## UPF0312 protein PSEEN5043 (PSEEN5043), Pseudomonas entomophila [Q1I3W0]

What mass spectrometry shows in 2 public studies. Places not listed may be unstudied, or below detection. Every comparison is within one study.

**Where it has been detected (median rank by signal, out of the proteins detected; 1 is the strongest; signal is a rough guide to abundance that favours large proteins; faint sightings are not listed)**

- gut (Drosophila melanogaster with Pseudomonas entomophila); #1300 of 4900 (1 study)
- cultured cells; #2000 of 3200 (1 study)

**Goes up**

- dissected guts of adult female Drosophila melanogaster; P. entomophila infection (16 h) vs uninfected: 2.2× (n=5)